== Proteins in human vertebral bone marrow next to the cartilage endplate, without Modic changes (1 to 382 of 765) ==

Modic changes are MRI signal changes in the vertebral bone and marrow next to the endplates and are common in people with low back pain. Type 2 changes are thought to involve fibrosis, inflammation and fatty marrow. Axial biopsies were taken from vertebrae of human cadavers, and the marrow directly beside the cartilage endplate was analysed. These control samples come from sites without Modic changes.

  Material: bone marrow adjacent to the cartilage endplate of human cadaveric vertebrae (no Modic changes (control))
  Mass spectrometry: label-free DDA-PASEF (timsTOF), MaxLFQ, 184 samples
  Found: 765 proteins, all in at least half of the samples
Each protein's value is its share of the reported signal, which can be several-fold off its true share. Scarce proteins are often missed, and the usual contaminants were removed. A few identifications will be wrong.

Rank	Gene	Protein name	Share (%)
1	HBB	Hemoglobin subunit beta	7.8
2	HBA1	Hemoglobin subunit alpha	5.1
3	S100A9	Protein S100-A9	4.6
4	H2BC12	Histone H2B type 1-K	3.6
5	ALB	Albumin	3.3
6	IGKC	Immunoglobulin kappa constant	2.9
7	H4C1	Histone H4	2.4
8	PRKDC	DNA-dependent protein kinase catalytic subunit	2.4
9	MPO	Myeloperoxidase	2
10	S100A8	Protein S100-A8	1.9
11	CTSG	Cathepsin G	1.7
12	EPX	Eosinophil peroxidase	1.6
13	IGHG1	Immunoglobulin heavy constant gamma 1	1.5
14	PRG2	Bone marrow proteoglycan	1.5
15	GAPDH	Glyceraldehyde-3-phosphate dehydrogenase	1.2
16	PRTN3	Myeloblastin	1.2
17	LTF	Lactotransferrin	1.1
18	RNASE2	Non-secretory ribonuclease	1.1
19	COL1A2	Collagen alpha-2(I) chain	1.1
20	FTL	Ferritin light chain	1
21	ELANE	Neutrophil elastase	1
22	IGLC2	Immunoglobulin lambda constant 2	0.99
23	CA1	Carbonic anhydrase 1	0.98
24	SERPINA3	Alpha-1-antichymotrypsin	0.83
25	SERPINB1	Leukocyte elastase inhibitor	0.81
26	H2AC20	Histone H2A type 2-C	0.78
27	UBB	Polyubiquitin-B	0.77
28	SERPINA1	Alpha-1-antitrypsin	0.72
29	AZU1	Azurocidin	0.7
30	NPM1	Nucleophosmin	0.69
31	PRDX2	Peroxiredoxin-2	0.66
32	RNASE3	Eosinophil cationic protein	0.61
33	HP	Haptoglobin	0.57
34	IGHG2	Immunoglobulin heavy constant gamma 2	0.56
35	ACTB	Actin, cytoplasmic 1	0.55
36	RNPEP	Aminopeptidase B	0.54
37	CLC	Galectin-10	0.52
38	LYZ	Lysozyme C	0.48
39	HBD	Hemoglobin subunit delta	0.48
40	TUFM	Elongation factor Tu, mitochondrial	0.47
41	IGHA1	Immunoglobulin heavy constant alpha 1	0.46
42	IGLL5	Immunoglobulin lambda-like polypeptide 5	0.46
43	FABP4	Fatty acid-binding protein, adipocyte	0.43
44	COL1A1	Collagen alpha-1(I) chain	0.43
45	EEF1A1	Elongation factor 1-alpha 1	0.41
46	PFN1	Profilin-1	0.4
47	TUBA1B	Tubulin alpha-1B chain	0.39
48	TKT	Transketolase	0.39
49	PKM	Pyruvate kinase PKM	0.36
50	H3-7	Histone H3-7	0.36
51	LCN2	Neutrophil gelatinase-associated lipocalin	0.35
52	H2BC20P	Putative histone H2B type 2-C	0.34
53	ALDOA	Fructose-bisphosphate aldolase A	0.33
54	CAT	Catalase	0.32
55	FGG	Fibrinogen gamma chain	0.32
56	TUBB	Tubulin beta chain	0.31
57	TTN	Titin	0.29
58	GPI	Glucose-6-phosphate isomerase	0.29
59	A2M	Alpha-2-macroglobulin	0.27
60	APOB	Apolipoprotein B-100	0.27
61	TF	Serotransferrin	0.26
62	TFRC	Transferrin receptor protein 1	0.26
63	CALR	Calreticulin	0.26
64	ALDOC	Fructose-bisphosphate aldolase C	0.26
65	HSPA5	Endoplasmic reticulum chaperone BiP	0.25
66	SOD1	Superoxide dismutase [Cu-Zn]	0.25
67	FGA	Fibrinogen alpha chain	0.25
68	CEACAM6	Cell adhesion molecule CEACAM6	0.24
69	C3	Complement C3	0.23
70	ACTN1	Alpha-actinin-1	0.23
71	STOM	Stomatin	0.22
72	GSTP1	Glutathione S-transferase P	0.21
73	CTSD	Cathepsin D	0.21
74	ACTC1	Actin, alpha cardiac muscle 1	0.21
75	MYH9	Myosin-9	0.21
76	ORM1	Alpha-1-acid glycoprotein 1	0.2
77	ARHGDIB	Rho GDP-dissociation inhibitor 2	0.18
78	TALDO1	Transaldolase	0.18
79	GSN	Gelsolin	0.18
80	HPX	Hemopexin	0.17
81	HNRNPA2B1	Heterogeneous nuclear ribonucleoproteins A2/B1	0.17
82	GPX3	Glutathione peroxidase 3	0.17
83	BPI	Bactericidal permeability-increasing protein	0.16
84	FGB	Fibrinogen beta chain	0.16
85	PGK1	Phosphoglycerate kinase 1	0.16
86	TPI1	Triosephosphate isomerase	0.15
87	ANXA6	Annexin A6	0.15
88	LDHB	L-lactate dehydrogenase B chain	0.15
89	PGD	6-phosphogluconate dehydrogenase, decarboxylating	0.15
90	SERPINB6	Serpin B6	0.15
91	FLNA	Filamin-A	0.14
92	ARF4	ADP-ribosylation factor 4	0.14
93	CA2	Carbonic anhydrase 2	0.14
94	HNRNPC	Heterogeneous nuclear ribonucleoproteins C1/C2	0.14
95	CAP1	Adenylyl cyclase-associated protein 1	0.14
96	CRP	C-reactive protein	0.13
97	SOD2	Superoxide dismutase [Mn], mitochondrial	0.13
98	AOC3	Amine oxidase [copper-containing] 3	0.13
99	P4HB	Protein disulfide-isomerase	0.13
100	HSP90AB1	Heat shock protein HSP 90-beta	0.12
101	EPHA2	Ephrin type-A receptor 2	0.12
102	CEACAM8	Cell adhesion molecule CEACAM8	0.12
103	CPA3	Mast cell carboxypeptidase A	0.12
104	CTSB	Cathepsin B	0.12
105	HBG1	Hemoglobin subunit gamma-1	0.12
106	ENO1	Alpha-enolase	0.11
107	ANXA3	Annexin A3	0.11
108	SNRPD3	Small nuclear ribonucleoprotein Sm D3	0.11
109	HNRNPA1	Heterogeneous nuclear ribonucleoprotein A1	0.11
110	IGKV3-20	Immunoglobulin kappa variable 3-20	0.11
111	FN1	Fibronectin	0.11
112	ARHGDIA	Rho GDP-dissociation inhibitor 1	0.11
113	ASAH1	Acid ceramidase	0.11
114	NME2	Nucleoside diphosphate kinase B	0.11
115	FERMT3	Fermitin family homolog 3	0.11
116	PGAM1	Phosphoglycerate mutase 1	0.11
117	GDI2	Rab GDP dissociation inhibitor beta	0.11
118	PSMB4	Proteasome subunit beta type-4	0.1
119	LAP3	Cytosol aminopeptidase	0.1
120	PPIA	Peptidyl-prolyl cis-trans isomerase A	0.1
121	LCP1	Plastin-2	0.1
122	MDH2	Malate dehydrogenase, mitochondrial	0.1
123	VTN	Vitronectin	0.1
124	RAB1B	Ras-related protein Rab-1B	0.099
125	VCP	Transitional endoplasmic reticulum ATPase	0.098
126	HNRNPF	Heterogeneous nuclear ribonucleoprotein F	0.096
127	ANXA2	Annexin A2	0.095
128	HNRNPH1	Heterogeneous nuclear ribonucleoprotein H	0.095
129	MB	Myoglobin	0.094
130	APCS	Serum amyloid P-component	0.094
131	RAP1B	Ras-related protein Rap-1b	0.093
132	CD63	CD63 antigen	0.092
133	HNRNPU	Heterogeneous nuclear ribonucleoprotein U	0.089
134	PSMB3	Proteasome subunit beta type-3	0.087
135	SLC4A1	Band 3 anion transport protein	0.087
136	LAMP2	Lysosome-associated membrane glycoprotein 2	0.086
137	IGKV4-1	Immunoglobulin kappa variable 4-1	0.086
138	CP	Ceruloplasmin	0.086
139	ZNF268	Zinc finger protein 268	0.086
140	IGHV5-51	Immunoglobulin heavy variable 5-51	0.085
141	PRDX4	Peroxiredoxin-4	0.084
142	CAPZA1	F-actin-capping protein subunit alpha-1	0.083
143	IDH2	Isocitrate dehydrogenase [NADP], mitochondrial	0.082
144	HSPA8	Heat shock cognate 71 kDa protein	0.081
145	EIF4A1	Eukaryotic initiation factor 4A-I	0.08
146	ANXA7	Annexin A7	0.08
147	PEBP1	Phosphatidylethanolamine-binding protein 1	0.078
148	PNP	Purine nucleoside phosphorylase	0.078
149	SELENBP1	Methanethiol oxidase	0.077
150	BLVRA	Biliverdin reductase A	0.076
151	LDHA	L-lactate dehydrogenase A chain	0.076
152	PDIA3	Protein disulfide-isomerase A3	0.075
153	PDIA4	Protein disulfide-isomerase A4	0.075
154	HSP90B1	Endoplasmin	0.075
155	MDH1	Malate dehydrogenase, cytoplasmic	0.075
156	SERPINC1	Antithrombin-III	0.074
157	YWHAH	14-3-3 protein eta	0.073
158	PSMA2	Proteasome subunit alpha type-2	0.072
159	FTH1	Ferritin heavy chain	0.072
160	HSPE1	10 kDa heat shock protein, mitochondrial	0.072
161	GSTO1	Glutathione S-transferase omega-1	0.072
162	CLIC1	Chloride intracellular channel protein 1	0.072
163	ANXA11	Annexin A11	0.071
164	IGHM	Immunoglobulin heavy constant mu	0.07
165	HLA-A	HLA class I histocompatibility antigen, A alpha chain	0.07
166	PSMA7	Proteasome subunit alpha type-7	0.07
167	TUBB4B	Tubulin beta-4B chain	0.069
168	GNAI2	Guanine nucleotide-binding protein G(i) subunit alpha-2	0.069
169	ANXA1	Annexin A1	0.069
170	PRDX6	Peroxiredoxin-6	0.069
171	IGHG4	Immunoglobulin heavy constant gamma 4	0.069
172	CAPZB	F-actin-capping protein subunit beta	0.068
173	COL6A3	Collagen alpha-3(VI) chain	0.067
174	MMP8	Neutrophil collagenase	0.067
175	CSTB	Cystatin-B	0.066
176	COL5A2	Collagen alpha-2(V) chain	0.065
177	ACAN	Aggrecan core protein	0.065
178	M6PR	Cation-dependent mannose-6-phosphate receptor	0.064
179	VDAC3	Non-selective voltage-gated ion channel VDAC3	0.063
180	CFL2	Cofilin-2	0.061
181	WDR5	WD repeat-containing protein 5	0.061
182	PARP1	Poly [ADP-ribose] polymerase 1	0.061
183	SET	Protein SET	0.061
184	PSMA1	Proteasome subunit alpha type-1	0.06
185	S100A4	Protein S100-A4	0.06
186	ANXA5	Annexin A5	0.06
187	VDAC1	Non-selective voltage-gated ion channel VDAC1	0.059
188	SSBP1	Single-stranded DNA-binding protein, mitochondrial	0.058
189	CAPN1	Calpain-1 catalytic subunit	0.058
190	OLFM4	Olfactomedin-4	0.058
191	CANX	Calnexin	0.057
192	DLD	Dihydrolipoyl dehydrogenase, mitochondrial	0.057
193	GSPT1	Eukaryotic peptide chain release factor GTP-binding subunit ERF3A	0.057
194	TXN	Thioredoxin	0.056
195	ANXA4	Annexin A4	0.056
196	WDR1	WD repeat-containing protein 1	0.056
197	THBS1	Thrombospondin-1	0.054
198	PSMA6	Proteasome subunit alpha type-6	0.053
199	PSMB1	Proteasome subunit beta type-1	0.053
200	GC	Vitamin D-binding protein	0.053
201	CYCS	Cytochrome c	0.053
202	PPIB	Peptidyl-prolyl cis-trans isomerase B	0.052
203	CPNE3	Copine-3	0.052
204	SERPINB10	Serpin B10	0.052
205	CKM	Creatine kinase M-type	0.052
206	ALDH2	Aldehyde dehydrogenase, mitochondrial	0.052
207	GPX1	Glutathione peroxidase 1	0.051
208	CPOX	Oxygen-dependent coproporphyrinogen-III oxidase, mitochondrial	0.05
209	SNRPE	Small nuclear ribonucleoprotein E	0.05
210	SNRPD2	Small nuclear ribonucleoprotein Sm D2	0.05
211	EEF1G	Elongation factor 1-gamma	0.05
212	NME1	Nucleoside diphosphate kinase A	0.049
213	CD36	Platelet glycoprotein 4	0.048
214	SERPING1	Plasma protease C1 inhibitor	0.048
215	RPL10A	Large ribosomal subunit protein uL1	0.046
216	LAMP1	Lysosome-associated membrane glycoprotein 1	0.046
217	PSMB9	Proteasome subunit beta type-9	0.046
218	COL6A2	Collagen alpha-2(VI) chain	0.046
219	PITHD1	PITH domain-containing protein 1	0.046
220	GCA	Grancalcin	0.046
221	APOD	Apolipoprotein D	0.046
222	C4B	Complement C4-B	0.045
223	DDOST	Dolichyl-diphosphooligosaccharide--protein glycosyltransferase 48 kDa subunit	0.045
224	HYOU1	Hypoxia up-regulated protein 1	0.045
225	ACADVL	Very long-chain specific acyl-CoA dehydrogenase, mitochondrial	0.045
226	MMP9	Matrix metalloproteinase-9	0.045
227	RPN1	Dolichyl-diphosphooligosaccharide--protein glycosyltransferase subunit 1	0.044
228	OAT	Ornithine aminotransferase, mitochondrial	0.043
229	VCL	Vinculin	0.043
230	MYL6	Myosin light polypeptide 6	0.043
231	HSPA1A	Heat shock 70 kDa protein 1A	0.043
232	HLA-DRA	HLA class II histocompatibility antigen, DR alpha chain	0.043
233	RPIA	Ribose-5-phosphate isomerase	0.042
234	MRTO4	mRNA turnover protein 4 homolog	0.042
235	BLVRB	Flavin reductase (NADPH)	0.042
236	MAN2B1	Lysosomal alpha-mannosidase	0.042
237	CFB	Complement factor B	0.041
238	PARVB	Beta-parvin	0.041
239	ARPC2	Actin-related protein 2/3 complex subunit 2	0.041
240	HK1	Hexokinase-1	0.041
241	XRCC5	X-ray repair cross-complementing protein 5	0.041
242	PSMA4	Proteasome subunit alpha type-4	0.041
243	HSPA9	Stress-70 protein, mitochondrial	0.04
244	BGN	Biglycan	0.04
245	MYDGF	Myeloid-derived growth factor	0.04
246	IQGAP1	Ras GTPase-activating-like protein IQGAP1	0.04
247	GGH	Gamma-glutamyl hydrolase	0.04
248	ITIH4	Inter-alpha-trypsin inhibitor heavy chain H4	0.039
249	XRCC6	X-ray repair cross-complementing protein 6	0.039
250	HNRNPA0	Heterogeneous nuclear ribonucleoprotein A0	0.039
251	GANAB	Neutral alpha-glucosidase AB	0.039
252	CA3	Carbonic anhydrase 3	0.039
253	YWHAZ	14-3-3 protein zeta/delta	0.039
254	IGHV3-23	Immunoglobulin heavy variable 3-23	0.039
255	FBN1	Fibrillin-1	0.038
256	HNRNPA3	Heterogeneous nuclear ribonucleoprotein A3	0.038
257	EEF2	Elongation factor 2	0.038
258	TTR	Transthyretin	0.038
259	CD163	Scavenger receptor cysteine-rich type 1 protein M130	0.037
260	UBA1	Ubiquitin-like modifier-activating enzyme 1	0.037
261	HPRT1	Hypoxanthine-guanine phosphoribosyltransferase	0.037
262	GOT1	Aspartate aminotransferase, cytoplasmic	0.037
263	TXNDC5	Thioredoxin domain-containing protein 5	0.036
264	CLTC	Clathrin heavy chain 1	0.036
265	RAB27A	Ras-related protein Rab-27A	0.036
266	PSMA3	Proteasome subunit alpha type-3	0.036
267	MGP	Matrix Gla protein	0.036
268	GUSB	Beta-glucuronidase	0.036
269	NONO	Non-POU domain-containing octamer-binding protein	0.036
270	PTPN6	Tyrosine-protein phosphatase non-receptor type 6	0.036
271	SORL1	Sortilin-related receptor	0.036
272	TPP1	Tripeptidyl-peptidase 1	0.035
273	ARPC1B	Actin-related protein 2/3 complex subunit 1B	0.035
274	SYK	Tyrosine-protein kinase SYK	0.035
275	ITGA2B	Integrin alpha-IIb	0.035
276	MYH1	Myosin-1	0.035
277	PRDX3	Thioredoxin-dependent peroxide reductase, mitochondrial	0.035
278	DCN	Decorin	0.035
279	PRSS57	Serine protease 57	0.034
280	AHCY	Adenosylhomocysteinase	0.034
281	SF3B3	Splicing factor 3B subunit 3	0.034
282	CLU	Clusterin	0.034
283	GOT2	Aspartate aminotransferase, mitochondrial	0.034
284	PDIA6	Protein disulfide-isomerase A6	0.033
285	NCL	Nucleolin	0.033
286	ALOX15	Polyunsaturated fatty acid lipoxygenase ALOX15	0.033
287	PARK7	Parkinson disease protein 7	0.033
288	CREG1	Protein CREG1	0.033
289	IDH1	Isocitrate dehydrogenase [NADP] cytoplasmic	0.033
290	HNRNPK	Heterogeneous nuclear ribonucleoprotein K	0.033
291	NACA	Nascent polypeptide-associated complex subunit alpha, muscle-specific form	0.032
292	PFKL	ATP-dependent 6-phosphofructokinase, liver type	0.032
293	DDX3X	ATP-dependent RNA helicase DDX3X	0.032
294	NQO2	Ribosyldihydronicotinamide dehydrogenase [quinone]	0.032
295	MYL12A	Myosin regulatory light chain 12A	0.032
296	GLO1	Lactoylglutathione lyase	0.032
297	GSR	Glutathione reductase, mitochondrial	0.032
298	SH3BGRL	Adapter SH3BGRL	0.032
299	PCBP1	Poly(rC)-binding protein 1	0.032
300	A1BG	Alpha-1B-glycoprotein	0.032
301	SQOR	Sulfide:quinone oxidoreductase, mitochondrial	0.032
302	LMNA	Prelamin-A/C	0.032
303	ORM2	Alpha-1-acid glycoprotein 2	0.032
304	HADHA	Trifunctional enzyme subunit alpha, mitochondrial	0.031
305	ACO2	Aconitate hydratase, mitochondrial	0.031
306	COL12A1	Collagen alpha-1(XII) chain	0.03
307	FABP3	Fatty acid-binding protein, heart	0.03
308	FCN1	Ficolin-1	0.03
309	PSMB5	Proteasome subunit beta type-5	0.03
310	TXNL1	Thioredoxin-like protein 1	0.029
311	BLMH	Bleomycin hydrolase	0.029
312	APMAP	Adipocyte plasma membrane-associated protein	0.029
313	FAH	Fumarylacetoacetase	0.029
314	SNRPN	Small nuclear ribonucleoprotein-associated protein N	0.029
315	CFL1	Cofilin-1	0.029
316	RPL12	Large ribosomal subunit protein uL11	0.029
317	SH3BGRL3	SH3 domain-binding glutamic acid-rich-like protein 3	0.029
318	PHB2	Prohibitin-2	0.029
319	COL6A1	Collagen alpha-1(VI) chain	0.029
320	HNRNPM	Heterogeneous nuclear ribonucleoprotein M	0.028
321	HMBS	Porphobilinogen deaminase	0.028
322	ITGB2	Integrin beta-2	0.028
323	PSMB2	Proteasome subunit beta type-2	0.028
324	PSMA5	Proteasome subunit alpha type-5	0.028
325	MGST3	Glutathione S-transferase 3, mitochondrial	0.028
326	PRELP	Prolargin	0.028
327	HLA-B	HLA class I histocompatibility antigen, B alpha chain	0.027
328	CYB5R3	NADH-cytochrome b5 reductase 3	0.027
329	CORO1A	Coronin-1A	0.027
330	ANPEP	Aminopeptidase N	0.027
331	TSN	Translin	0.027
332	HSPD1	60 kDa heat shock protein, mitochondrial	0.027
333	APEX1	DNA repair nuclease/redox regulator APEX1	0.026
334	S100A12	Protein S100-A12	0.026
335	SEC22B	Vesicle-trafficking protein SEC22b	0.026
336	TLN1	Talin-1	0.026
337	FECH	Ferrochelatase, mitochondrial	0.025
338	VIM	Vimentin	0.025
339	GNB1	Guanine nucleotide-binding protein G(I)/G(S)/G(T) subunit beta-1	0.025
340	NAGK	N-acetyl-D-glucosamine kinase	0.025
341	TOMM40	Mitochondrial import receptor subunit TOM40 homolog	0.025
342	HSD17B4	Peroxisomal multifunctional enzyme type 2	0.025
343	ATP5F1A	ATP synthase F(1) complex subunit alpha, mitochondrial	0.025
344	ERP29	Endoplasmic reticulum resident protein 29	0.025
345	ALDH1A1	Aldehyde dehydrogenase 1A1	0.025
346	AARS1	Alanine--tRNA ligase, cytoplasmic	0.025
347	ARPC4	Actin-related protein 2/3 complex subunit 4	0.025
348	AKR1B1	Aldo-keto reductase family 1 member B1	0.024
349	ITGB1	Integrin beta-1	0.024
350	NOMO3	BOS complex subunit NOMO3	0.024
351	HSP90AA1	Heat shock protein HSP 90-alpha	0.024
352	SLC3A2	Amino acid transporter heavy chain SLC3A2	0.024
353	SERPINB9	Serpin B9	0.024
354	SPP2	Secreted phosphoprotein 24	0.024
355	KCNAB2	Voltage-gated potassium channel subunit beta-2	0.024
356	RPN2	Dolichyl-diphosphooligosaccharide--protein glycosyltransferase subunit 2	0.024
357	RAN	GTP-binding nuclear protein Ran	0.024
358	LUM	Lumican	0.024
359	VDAC2	Non-selective voltage-gated ion channel VDAC2	0.024
360	MTAP	S-methyl-5'-thioadenosine phosphorylase	0.024
361	ACTN4	Alpha-actinin-4	0.024
362	UGP2	UTP--glucose-1-phosphate uridylyltransferase	0.024
363	FSCN1	Fascin	0.024
364	RPL6	Large ribosomal subunit protein eL6	0.024
365	PAICS	Bifunctional phosphoribosylaminoimidazole carboxylase/phosphoribosylaminoimidazole succinocarboxamide synthetase	0.023
366	COL4A2	Collagen alpha-2(IV) chain	0.023
367	CALM1	Calmodulin-1	0.023
368	MCM6	DNA replication licensing factor MCM6	0.023
369	NIPSNAP3A	Protein NipSnap homolog 3A	0.023
370	ITGB3	Integrin beta-3	0.023
371	TNC	Tenascin	0.023
372	ALOX5	Polyunsaturated fatty acid 5-lipoxygenase	0.023
373	ERAP1	Endoplasmic reticulum aminopeptidase 1	0.023
374	PSMB8	Proteasome subunit beta type-8	0.023
375	DUT	Deoxyuridine 5'-triphosphate nucleotidohydrolase, mitochondrial	0.023
376	ALAD	Delta-aminolevulinic acid dehydratase	0.023
377	UROD	Uroporphyrinogen decarboxylase	0.022
378	SLC25A5	ADP/ATP translocase 2	0.022
379	GPNMB	Transmembrane glycoprotein NMB	0.022
380	PTPN1	Tyrosine-protein phosphatase non-receptor type 1	0.022
381	ABHD14B	Putative protein-lysine deacylase ABHD14B	0.022
382	ATP5F1B	ATP synthase F(1) complex subunit beta, mitochondrial	0.022

The most abundant proteins are those of blood and of granulocytes and their precursors: haemoglobins, S100A8 and S100A9, myeloperoxidase, cathepsin G, neutrophil elastase, myeloblastin and azurocidin. Eosinophil peroxidase, bone marrow proteoglycan and eosinophil cationic protein show the eosinophil lineage. Plasma proteins such as albumin and immunoglobulins, type I collagen from bone and FABP4 from marrow fat cells are also prominent, so the material is a mixture of blood-forming marrow, blood, fat and bone matrix.